# Endosome-associated-trafficking regulator 1 (Entr1) in Mus musculus [A2AIW0]

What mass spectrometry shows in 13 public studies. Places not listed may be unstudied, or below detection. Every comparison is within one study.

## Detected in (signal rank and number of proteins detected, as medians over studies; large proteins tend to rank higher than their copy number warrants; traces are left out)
lung | no. 4000 of 9700 (1 study)
testis | no. 3900 of 7200 (2 studies, 3600 to 4300)
NIH-3T3 cells | no. 4700 of 6800 (1 study)

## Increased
mouse Hepa1-6 hepatoma cells; 6-AN/Cys@ZIF-8 (24 h) vs untreated: 1.6× (n=4)

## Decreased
membrane fraction of bone marrow cells from INR leukemic mice co-cultured with bone marrow endothelial cells; Compound 27 Elovl1 inhibitor (7 days) vs vehicle: 3.9× (n=3)
EpCAM+ colonic epithelial cells sorted from distal colon of C57BL/6 mice; wild-type C. rodentium-attached cells (6 dpi) vs uninfected: 1.5× (n=3)
EpCAM+ colonic epithelial cells sorted from distal colon of C57BL/6 mice; CRM12 C. rodentium-attached cells (6 dpi) vs uninfected: 1.4× (n=3)
cultured primary mouse mast cells; IgE and IL-33 vs untreated: 1.7× (n=4)
cultured primary mouse mast cells; IgE, IL-4 and IL-33 vs untreated: 1.8× (n=4)
primary hepatocytes isolated from liver of adult male C57BL/6NTac mice and 2D-cultured vs liver of adult male C57BL/6NTac mice; 24 h 2D culture of primary hepatocytes vs whole liver: quantified only in Liver (n=8)
testes of adult mice; Mov10l1 conditional knockout vs littermate control: quantified only in Control (n=5)

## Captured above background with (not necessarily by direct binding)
biotinylated proteins captured from hippocampal CA1 pyramidal neurons of mice; Homer1 intrabody-TurboID vs control TurboID: quantified only in Homer1-TurboID (n=4)

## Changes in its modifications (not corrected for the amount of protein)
S238 phosphorylation (A2AIW0): mouse Ba/F3 pro-B cells expressing JAK2; JAK2 V617F vs wild-type JAK2, both untreated: quantified only in V617F untreated (n=4)
S241 and/or S245 phosphorylation (A2AIW0): mouse 3T3-L1 adipocytes differentiated in culture; insulin (100 nM, 10 min) vs no insulin, in control cells: 1.6× higher (n=6)
S241 and/or S245 phosphorylation (A2AIW0): mouse 3T3-L1 adipocytes differentiated in culture; insulin (100 nM, 10 min) vs no insulin, in MPQ-treated cells: 1.6× higher (n=4)
S241 and/or S245 phosphorylation (A2AIW0): mouse 3T3-L1 adipocytes differentiated in culture; dexamethasone vs untreated, both insulin-stimulated: 1.7× higher (n=4)
S241 and/or S245 phosphorylation (A2AIW0): mouse 3T3-L1 adipocytes differentiated in culture; dexamethasone vs untreated, both unstimulated: 2× higher (n=4)
S241 and/or S245 phosphorylation (A2AIW0): mouse Ba/F3 pro-B cells expressing JAK2; JAK2 V617F vs wild-type JAK2, both untreated: 2× higher (n=4)